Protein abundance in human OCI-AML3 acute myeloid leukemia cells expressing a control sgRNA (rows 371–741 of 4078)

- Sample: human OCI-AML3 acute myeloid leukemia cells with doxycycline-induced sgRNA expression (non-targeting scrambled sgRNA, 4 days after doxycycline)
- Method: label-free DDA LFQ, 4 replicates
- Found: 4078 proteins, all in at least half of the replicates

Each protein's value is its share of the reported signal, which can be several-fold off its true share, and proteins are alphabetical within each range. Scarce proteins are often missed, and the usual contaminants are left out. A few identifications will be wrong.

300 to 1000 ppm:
Gene	Protein name
ABRACL	Costars family protein ABRACL
AHNAK	Neuroblast differentiation-associated protein AHNAK
AHSA1	Activator of 90 kDa heat shock protein ATPase homolog 1
ANKLE2	Ankyrin repeat and LEM domain-containing protein 2
AP2A1	AP-2 complex subunit alpha-1
AP3B1	AP-3 complex subunit beta-1
ARHGAP1	Rho GTPase-activating protein 1
ARPC2	Actin-related protein 2/3 complex subunit 2
ATIC	Bifunctional purine biosynthesis protein ATIC
ATP5F1C	ATP synthase F(1) complex subunit gamma, mitochondrial
ATP5F1D	ATP synthase F(1) complex subunit delta, mitochondrial
ATP5PO	ATP synthase peripheral stalk subunit OSCP, mitochondrial
BANF1	Barrier-to-autointegration factor
BTF3L4	Transcription factor BTF3 homolog 4
CAPG	Macrophage-capping protein
CAPZA1	F-actin-capping protein subunit alpha-1
CAT	Catalase
CBR1	Carbonyl reductase [NADPH] 1
CD44	CD44 antigen
COTL1	Coactosin-like protein
COX4I1	Cytochrome c oxidase subunit 4 isoform 1, mitochondrial
CS	Citrate synthase, mitochondrial
CYP51A1	Lanosterol 14-alpha demethylase
CYRIB	CYFIP-related Rac1 interactor B
DARS1	Aspartate--tRNA ligase, cytoplasmic
DBI	Acyl-CoA-binding protein
DDOST	Dolichyl-diphosphooligosaccharide--protein glycosyltransferase 48 kDa subunit
DDX21	Nucleolar RNA helicase 2
DDX39A	ATP-dependent RNA helicase DDX39A
DHX15	ATP-dependent RNA helicase DHX15
ECH1	Delta(3,5)-Delta(2,4)-dienoyl-CoA isomerase, mitochondrial
EIF3E	Eukaryotic translation initiation factor 3 subunit E
EIF3M	Eukaryotic translation initiation factor 3 subunit M
EIF4H	Eukaryotic translation initiation factor 4H
ELAVL1	ELAV-like protein 1
ETFA	Electron transfer flavoprotein subunit alpha, mitochondrial
EZR	Ezrin
FKBP1A	Peptidyl-prolyl cis-trans isomerase FKBP1A
FLNA	Filamin-A
G3BP1	Ras GTPase-activating protein-binding protein 1
GART	Trifunctional purine biosynthetic protein adenosine-3
GMFG	Glia maturation factor gamma
GNAI2	Guanine nucleotide-binding protein G(i) subunit alpha-2
GNB2	Guanine nucleotide-binding protein G(I)/G(S)/G(T) subunit beta-2
GSTO1	Glutathione S-transferase omega-1
HADHB	Trifunctional enzyme subunit beta, mitochondrial
HPS3	BLOC-2 complex member HPS3
HSD17B10	3-hydroxyacyl-CoA dehydrogenase type-2
HSPH1	Heat shock protein 105 kDa
IGF2BP3	Insulin-like growth factor 2 mRNA-binding protein 3
ILF3	Interleukin enhancer-binding factor 3
INTS7	Integrator complex subunit 7
IPO5	Importin-5
KPNA2	Importin subunit alpha-1
LARS1	Leucine--tRNA ligase, cytoplasmic
LMTK2	Serine/threonine-protein kinase LMTK2
LONP1	Lon protease homolog, mitochondrial
LRPPRC	Leucine-rich PPR motif-containing protein, mitochondrial
MAGOH/MAGOHB	Protein mago nashi homolog
MAT2A	S-adenosylmethionine synthase isoform type-2
MCM2	DNA replication licensing factor MCM2
MCM3	DNA replication licensing factor MCM3
MCM4	DNA replication licensing factor MCM4
ME2	NAD-dependent malic enzyme, mitochondrial
MNDA	Myeloid cell nuclear differentiation antigen
MT-CO1	Cytochrome c oxidase subunit 1
NDRG1	Protein NDRG1
NSUN2	RNA cytosine C(5)-methyltransferase NSUN2
NUCB2	Nucleobindin-2
PARP1	Poly [ADP-ribose] polymerase 1
PDAP1	28 kDa heat- and acid-stable phosphoprotein
PDCD6	Programmed cell death protein 6
PGD	6-phosphogluconate dehydrogenase, decarboxylating
PHB1	Prohibitin 1
PHGDH	D-3-phosphoglycerate dehydrogenase
PPM1G	Protein phosphatase 1G
PRDX5	Peroxiredoxin-5, mitochondrial
PRKCSH	Glucosidase 2 subunit beta
PRMT1	Protein arginine N-methyltransferase 1
PRPF19	Pre-mRNA-processing factor 19
PRPF8	Pre-mRNA-processing-splicing factor 8
PSMA1	Proteasome subunit alpha type-1
PSMA4	Proteasome subunit alpha type-4
PSMA5	Proteasome subunit alpha type-5
PSMA7	Proteasome subunit alpha type-7
PSMB6	Proteasome subunit beta type-6
RAB7A	Ras-related protein Rab-7a
RAP1B/RAP1BL	Ras-related protein Rap-1b
RPL21	Large ribosomal subunit protein eL21
RPL28	Large ribosomal subunit protein eL28
RPL29	Large ribosomal subunit protein eL29
RPL37A	Large ribosomal subunit protein eL43
RPN2	Dolichyl-diphosphooligosaccharide--protein glycosyltransferase subunit 2
RPS15	Small ribosomal subunit protein uS19
RPS27	Small ribosomal subunit protein eS27
RSL1D1	Ribosomal L1 domain-containing protein 1
SDHA	Succinate dehydrogenase [ubiquinone] flavoprotein subunit, mitochondrial
SEC13	Protein SEC13 homolog
SND1	Staphylococcal nuclease domain-containing protein 1
SNRPB/SNRPN	Small nuclear ribonucleoprotein-associated proteins B and B'
SNRPF	Small nuclear ribonucleoprotein F
SRP14	Signal recognition particle 14 kDa protein
SRP9	Signal recognition particle 9 kDa protein
SRSF3	Serine/arginine-rich splicing factor 3
SURF4	Surfeit locus protein 4
SYNE1	Nesprin-1
TBCA	Tubulin-specific chaperone A
TCIRG1	V-type proton ATPase 116 kDa subunit a 3
THOP1	Thimet oligopeptidase
TLN1	Talin-1
TPP2	Tripeptidyl-peptidase 2
TUBB2A	Tubulin beta-2A chain
TXLNG	Gamma-taxilin
U2AF2	Splicing factor U2AF 65 kDa subunit
VBP1	Prefoldin subunit 3
VDAC2	Non-selective voltage-gated ion channel VDAC2

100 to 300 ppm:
Gene name	Protein
ACAA2	3-ketoacyl-CoA thiolase, mitochondrial
ACAD9	Complex I assembly factor ACAD9, mitochondrial
ACO2	Aconitate hydratase, mitochondrial
ADH5	Alcohol dehydrogenase class-3
ADK	Adenosine kinase
ADSL	Adenylosuccinate lyase
AKR1B1	Aldo-keto reductase family 1 member B1
ALDH1L1	Cytosolic 10-formyltetrahydrofolate dehydrogenase
ANXA5	Annexin A5
ARHGAP45	Rho GTPase-activating protein 45
ARHGEF6	Rho guanine nucleotide exchange factor 6
ARPC1B	Actin-related protein 2/3 complex subunit 1B
ARPC5	Actin-related protein 2/3 complex subunit 5
ATP2A2	Sarcoplasmic/endoplasmic reticulum calcium ATPase 2
ATP5IF1	ATPase inhibitor, mitochondrial
ATP5MF	ATP synthase F(0) complex subunit f, mitochondrial
ATP5MG	ATP synthase F(0) complex subunit g, mitochondrial
B2M	Beta-2-microglobulin
BCAP31	B-cell receptor-associated protein 31
BID	BH3-interacting domain death agonist
BUB3	Mitotic checkpoint protein BUB3
BZW1	eIF5-mimic protein 2
CALU	Calumenin
CAMK2D	Calcium/calmodulin-dependent protein kinase type II subunit delta
CAND1	Cullin-associated NEDD8-dissociated protein 1
CAPRIN1	Caprin-1
CBS	Cystathionine beta-synthase
CD81	CD81 antigen
CDC5L	Cell division cycle 5-like protein
CDK6	Cyclin-dependent kinase 6
CDV3	Protein CDV3 homolog
CHD4	Chromodomain-helicase-DNA-binding protein 4
CHORDC1	Cysteine and histidine-rich domain-containing protein 1
CIRBP	Cold-inducible RNA-binding protein
CNBP	CCHC-type zinc finger nucleic acid binding protein
COMT	Catechol O-methyltransferase
COPA	Coatomer subunit alpha
COPB2	Coatomer subunit beta'
COPG1	Coatomer subunit gamma-1
COX5A	Cytochrome c oxidase subunit 5A, mitochondrial
CSNK2B	Casein kinase II subunit beta
CSTB	Cystatin-B
CTPS1	CTP synthase 1
CYB5B	Cytochrome b5 type B
CYB5R3	NADH-cytochrome b5 reductase 3
CYBB	NADPH oxidase 2
CYC1	Cytochrome c1, heme protein, mitochondrial
DBN1	Drebrin
DCTN3	Dynactin subunit 3
DDB1	DNA damage-binding protein 1
DDT/DDTL	D-dopachrome decarboxylase
DDX1	ATP-dependent RNA helicase DDX1
DDX17	Probable ATP-dependent RNA helicase DDX17
DDX27	Probable ATP-dependent RNA helicase DDX27
DECR1	2,4-dienoyl-CoA reductase [(3E)-enoyl-CoA-producing], mitochondrial
DEK	Protein DEK
DLD	Dihydrolipoyl dehydrogenase, mitochondrial
DYNC1H1	Cytoplasmic dynein 1 heavy chain 1
EFHD2	EF-hand domain-containing protein D2
EFTUD2	116 kDa U5 small nuclear ribonucleoprotein component
EIF1	Eukaryotic translation initiation factor 1
EIF2S1	Eukaryotic translation initiation factor 2 subunit 1
EIF2S2	Eukaryotic translation initiation factor 2 subunit 2
EIF2S3/EIF2S3B	Eukaryotic translation initiation factor 2 subunit 3
EIF3A	Eukaryotic translation initiation factor 3 subunit A
EIF3B	Eukaryotic translation initiation factor 3 subunit B
EIF3C/EIF3CL	Eukaryotic translation initiation factor 3 subunit C
EIF3D	Eukaryotic translation initiation factor 3 subunit D
EIF3F	Eukaryotic translation initiation factor 3 subunit F
EIF3G	Eukaryotic translation initiation factor 3 subunit G
EIF3I	Eukaryotic translation initiation factor 3 subunit I
EIF3K	Eukaryotic translation initiation factor 3 subunit K
EIF3L	Eukaryotic translation initiation factor 3 subunit L
EIF4E	Eukaryotic translation initiation factor 4E
EIF4G1	Eukaryotic translation initiation factor 4 gamma 1
EIF6	Eukaryotic translation initiation factor 6
ELOC	Elongin-C
ENSA	Alpha-endosulfine
EPHX1	Epoxide hydrolase 1
ERP29	Endoplasmic reticulum resident protein 29
ESYT1	Extended synaptotagmin-1
ETF1	Eukaryotic peptide chain release factor subunit 1
ETFB	Electron transfer flavoprotein subunit beta
EWSR1	RNA-binding protein EWS
FBL	rRNA 2'-O-methyltransferase fibrillarin
FEN1	Flap endonuclease 1
FLOT2	Flotillin-2
FTL	Ferritin light chain
FUBP1	Far upstream element-binding protein 1
GARS1	Glycine--tRNA ligase
GLIPR2	Golgi-associated plant pathogenesis-related protein 1
GMPS	GMP synthase [glutamine-hydrolyzing]
GRSF1	G-rich sequence factor 1
GSPT1	Eukaryotic peptide chain release factor GTP-binding subunit ERF3A
HADH	Hydroxyacyl-coenzyme A dehydrogenase, mitochondrial
HCLS1	Hematopoietic lineage cell-specific protein
HDAC1	Histone deacetylase 1
HNRNPH3	Heterogeneous nuclear ribonucleoprotein H3
HNRNPUL2	Heterogeneous nuclear ribonucleoprotein U-like protein 2
HPRT1	Hypoxanthine-guanine phosphoribosyltransferase
HSF1	Heat shock factor protein 1
HUWE1	E3 ubiquitin-protein ligase HUWE1
IDH1	Isocitrate dehydrogenase [NADP] cytoplasmic
IDH2	Isocitrate dehydrogenase [NADP], mitochondrial
IFI16	Gamma-interferon-inducible protein 16
IPO7	Importin-7
IQGAP1	Ras GTPase-activating-like protein IQGAP1
ITGB2	Integrin beta-2
KCNAB2	Voltage-gated potassium channel subunit beta-2
KHSRP	Far upstream element-binding protein 2
KPNA4	Importin subunit alpha-3
LAP3	Cytosol aminopeptidase
LASP1	LIM and SH3 domain protein 1
LBR	Delta(14)-sterol reductase LBR
LCP2	Lymphocyte cytosolic protein 2
LMAN1	Protein ERGIC-53
LRRC59	Leucine-rich repeat-containing protein 59
LTA4H	Leukotriene A-4 hydrolase
MAP4	Microtubule-associated protein 4
MAPK1	Mitogen-activated protein kinase 1
MAPRE1	Microtubule-associated protein RP/EB family member 1
MARCKSL1	MARCKS-related protein
MCM6	DNA replication licensing factor MCM6
MCM7	DNA replication licensing factor MCM7
MCTS1	Malignant T-cell-amplified sequence 1
MGST1	Microsomal glutathione S-transferase 1
MRPL12	Large ribosomal subunit protein bL12m
MTAP	S-methyl-5'-thioadenosine phosphorylase
MTHFD1	C-1-tetrahydrofolate synthase, cytoplasmic
MTPN	Myotrophin
MYBBP1A	Myb-binding protein 1A
NAP1L4	Nucleosome assembly protein 1-like 4
NARS1	Asparagine--tRNA ligase, cytoplasmic
NAXE	NAD(P)H-hydrate epimerase
NCF1/NCF1B/NCF1C	Neutrophil cytosol factor 1
NDUFB5	NADH dehydrogenase [ubiquinone] 1 beta subcomplex subunit 5, mitochondrial
NEDD8	Ubiquitin-like protein NEDD8
NNT	NAD(P) transhydrogenase, mitochondrial
NOP56	Nucleolar protein 56
NOP58	Nucleolar protein 58
NSF	Vesicle-fusing ATPase
NUDC	Nuclear migration protein nudC
NUDT5	ADP-sugar pyrophosphatase
NUTF2	Nuclear transport factor 2
OLA1	Obg-like ATPase 1
OPA1	Dynamin-like GTPase OPA1, mitochondrial
OXCT1	Succinyl-CoA:3-ketoacid coenzyme A transferase 1, mitochondrial
PARN	Poly(A)-specific ribonuclease PARN
PDIA4	Protein disulfide-isomerase A4
PFKL	ATP-dependent 6-phosphofructokinase, liver type
PFKP	ATP-dependent 6-phosphofructokinase, platelet type
PITPNA	Phosphatidylinositol transfer protein alpha isoform
PKHD1L1	Fibrocystin-L
PLEC	Plectin
PNN	Pinin
PNP	Purine nucleoside phosphorylase
PPP2CB	Serine/threonine-protein phosphatase 2A catalytic subunit beta isoform
PRMT5	Protein arginine N-methyltransferase 5
PSMA3	Proteasome subunit alpha type-3
PSMB1	Proteasome subunit beta type-1
PSMB2	Proteasome subunit beta type-2
PSMB3	Proteasome subunit beta type-3
PSMB4	Proteasome subunit beta type-4
PSMB8	Proteasome subunit beta type-8
PSMC4	26S proteasome regulatory subunit 6B
PSMC5	26S proteasome regulatory subunit 8
PSMD11	26S proteasome non-ATPase regulatory subunit 11
PSMD13	26S proteasome non-ATPase regulatory subunit 13
PSMD2	26S proteasome non-ATPase regulatory subunit 2
PSMD3	26S proteasome non-ATPase regulatory subunit 3
PSME3	Proteasome activator complex subunit 3
PSPC1	Paraspeckle component 1
PTPA	Serine/threonine-protein phosphatase 2A activator
PUF60	Poly(U)-binding-splicing factor PUF60
PUS7	Pseudouridylate synthase 7 homolog
RAB11B	Ras-related protein Rab-11B
RAB5C	Ras-related protein Rab-5C
RABEP1	Rab GTPase-binding effector protein 1
RBBP7	Histone-binding protein RBBP7
RBM8A	RNA-binding protein 8A
RCC2	Protein RCC2
RHOG	Rho-related GTP-binding protein RhoG
RNPEP	Aminopeptidase B
RNPS1	RNA-binding protein with serine-rich domain 1
RPL36AL	Ribosomal protein eL42-like
RPN1	Dolichyl-diphosphooligosaccharide--protein glycosyltransferase subunit 1
RPS29	Small ribosomal subunit protein uS14
RRP12	RRP12-like protein
RRP9	U3 small nucleolar RNA-interacting protein 2
RTCB	RNA-splicing ligase RtcB homolog
RUVBL2	RuvB-like 2
SAFB	Scaffold attachment factor B1
SAMHD1	Deoxynucleoside triphosphate triphosphohydrolase SAMHD1
SAR1A	Small COPII coat GTPase SAR1A
SAR1B	Small COPII coat GTPase SAR1B
SARS1	Serine--tRNA ligase, cytoplasmic
SCP2	Sterol carrier protein 2
SERPINB1	Leukocyte elastase inhibitor
SERPINH1	Serpin H1
SF1	Splicing factor 1
SF3A3	Splicing factor 3A subunit 3
SF3B1	Splicing factor 3B subunit 1
SF3B3	Splicing factor 3B subunit 3
SF3B4	Splicing factor 3B subunit 4
SFXN3	Sideroflexin-3
SH3BGRL	Adapter SH3BGRL
SH3BGRL3	SH3 domain-binding glutamic acid-rich-like protein 3
SKP1	S-phase kinase-associated protein 1
SLC1A4	Neutral amino acid transporter A
SLC3A2	Amino acid transporter heavy chain SLC3A2
SLC7A5	Large neutral amino acids transporter small subunit 1
SMAP	Small acidic protein
SMARCA4	SWI/SNF-related matrix-associated actin-dependent regulator of chromatin subfamily A member 4
SMARCA5	SWI/SNF-related matrix-associated actin-dependent regulator of chromatin subfamily A member 5
SNRNP70	U1 small nuclear ribonucleoprotein 70 kDa
SNRPA	U1 small nuclear ribonucleoprotein A
SNU13	NHP2-like protein 1
SRM	Spermidine synthase
SRSF6	Serine/arginine-rich splicing factor 6
SSBP1	Single-stranded DNA-binding protein, mitochondrial
SSR4	Translocon-associated protein subunit delta
SSRP1	FACT complex subunit SSRP1
STAT2	Signal transducer and activator of transcription 2
STOML2	Stomatin-like protein 2, mitochondrial
STRAP	Serine-threonine kinase receptor-associated protein
SUPT16H	FACT complex subunit SPT16
TARDBP	TAR DNA-binding protein 43
TIGAR	Fructose-2,6-bisphosphatase TIGAR
TMED10	Transmembrane emp24 domain-containing protein 10
TOMM40	Mitochondrial import receptor subunit TOM40 homolog
TPR	Nucleoprotein TPR
TPX2	Targeting protein for Xklp2
TRA2B	Transformer-2 protein homolog beta
TRAP1	Heat shock protein 75 kDa, mitochondrial
TTN	Titin
TUBB6	Tubulin beta-6 chain
TUFM	Elongation factor Tu, mitochondrial
TXNDC5	Thioredoxin domain-containing protein 5
TXNL1	Thioredoxin-like protein 1
U2AF1	Splicing factor U2AF 35 kDa subunit
UBA2	SUMO-activating enzyme subunit 2
UBE2D3/UBE2D2	Ubiquitin-conjugating enzyme E2 D3
UBE2I	SUMO-conjugating enzyme UBC9
UNC13D	Protein unc-13 homolog D
UQCR10	Cytochrome b-c1 complex subunit 9
UQCRH	Cytochrome b-c1 complex subunit 6, mitochondrial
VARS1	Valine--tRNA ligase
VASP	Vasodilator-stimulated phosphoprotein
VDAC3	Non-selective voltage-gated ion channel VDAC3
VPS29	Vacuolar protein sorting-associated protein 29
VPS4B	Vacuolar protein sorting-associated protein 4B
WDR1	WD repeat-containing protein 1
XPO1	Exportin-1
YTHDC1	YTH domain-containing protein 1
YWHAH	14-3-3 protein eta